# Caenorhabditis elegans catp-8 (Probable manganese-transporting ATPase catp-8)

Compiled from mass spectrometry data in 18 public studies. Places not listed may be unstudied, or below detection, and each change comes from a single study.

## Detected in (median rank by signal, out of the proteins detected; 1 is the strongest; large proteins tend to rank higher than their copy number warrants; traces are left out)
- young adult | no. 810 of 5200 (2 studies, 360 to 1300)
- L4 larva | no. 1600 of 6000 (1 study)
- whole animal | no. 1700 of 5500 (2 studies)
- larva | no. 1500 of 3300 (1 study)
- whole organism | no. 2200 of 4100 (4 studies, 1500 to 2800)
- dauer larva | no. 1900 of 3100 (1 study)
- whole body | no. 3100 of 5200 (6 studies, 1600 to 3700)

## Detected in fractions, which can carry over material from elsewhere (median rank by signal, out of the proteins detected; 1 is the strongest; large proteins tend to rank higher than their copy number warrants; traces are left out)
- L4 larva, mitochondria | no. 1100 of 5900 (1 study)

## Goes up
- adult day 10 vs adult day 1 [single whole adult Caenorhabditis elegans worms]: 1.7× (n=10)
- adult day 5 vs adult day 1 [single whole adult Caenorhabditis elegans worms]: 1.8× (n=11)
- day 6 vs day 0, wild type [insoluble protein aggregates from Caenorhabditis elegans]: 1.7× (n=3)

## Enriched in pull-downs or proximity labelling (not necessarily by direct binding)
- SUTU-7::TurboID pull-down vs rab-3 promoter TurboID control pull-down [streptavidin pull-downs from whole-worm lysates of Caenorhabditis elegans]: 15× (n=3)